ACSL5, Long-chain-fatty-acid--CoA ligase in Felis catus

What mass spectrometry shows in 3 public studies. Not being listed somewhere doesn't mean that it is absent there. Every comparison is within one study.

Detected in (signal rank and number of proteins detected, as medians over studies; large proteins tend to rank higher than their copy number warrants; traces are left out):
• renal cortex | #26 of 2600 (1 study)
• renal medulla | #41 of 2400 (1 study)
• oocytes | #2000 of 3200 (1 study)

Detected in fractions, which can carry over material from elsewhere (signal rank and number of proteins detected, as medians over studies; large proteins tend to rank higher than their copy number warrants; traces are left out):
• kidney, amyloid fibril extract | #61 of 390 (1 study)